Title: Pseudomonas aeruginosa Probable transcriptional regulator (PA0159)

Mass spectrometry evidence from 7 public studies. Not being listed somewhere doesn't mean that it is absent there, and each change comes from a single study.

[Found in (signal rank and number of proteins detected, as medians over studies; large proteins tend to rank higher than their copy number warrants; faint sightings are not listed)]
cultured cells [rank 1700 of 3500 (6 studies, 1400 to 2500)]

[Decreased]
hydrogen peroxide (2 h) vs untreated 2 h control [Pseudomonas aeruginosa clinical isolate LESB58 grown in cation-adjusted Mueller-Hinton broth]: 2× (n=4)

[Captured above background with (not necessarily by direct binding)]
heme probe IW39 vs DMSO, cells grown in minimal medium [probe-labelled, biotin-enriched proteins from Pseudomonas aeruginosa PAO1 cells]: 2.3× (n=4)
heme probe IW02 vs DMSO [probe-labelled, biotin-enriched proteins from Pseudomonas aeruginosa PAO1 cells]: 2.6× (n=4)